Bx42, Puff-specific protein Bx42 in Drosophila melanogaster

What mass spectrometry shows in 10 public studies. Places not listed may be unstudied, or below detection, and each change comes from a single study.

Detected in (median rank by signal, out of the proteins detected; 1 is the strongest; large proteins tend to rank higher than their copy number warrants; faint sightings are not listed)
- preblastoderm embryo extract; no. 1700 of 2500 (1 study)
- prepupa; no. 3000 of 6900 (1 study)
- head; no. 3100 of 5800 (2 studies, 2700 to 3500)
- testis; no. 3400 of 5700 (1 study)
- S2R+ cells; no. 2900 of 4200 (1 study)
- larva; no. 3300 of 5000 (1 study)

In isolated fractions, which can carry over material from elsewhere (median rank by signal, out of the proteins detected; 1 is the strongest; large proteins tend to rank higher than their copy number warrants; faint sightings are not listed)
- embryo, nucleus; no. 680 of 3600 (1 study)

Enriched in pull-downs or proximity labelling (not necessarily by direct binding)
- cytosolic V5-TurboID vs lacZ without TurboID, in NeutrAvidin pull-downs of biotinylated proteins from fat body of Drosophila melanogaster larvae 6 h after wing imaginal disc ablation: quantified only in cytosolic V5-TurboID (n=3)
- formaldehyde crosslinked vs non-crosslinked, in oligo-dT polyA+ RNA pull-downs from Drosophila S2 cells: 6.4-fold (n=3)
- SmD3::HA pull-down vs no-tag control, in anti-HA pull-downs from wing imaginal discs of third-instar Drosophila melanogaster larvae: 3.8-fold (n=4)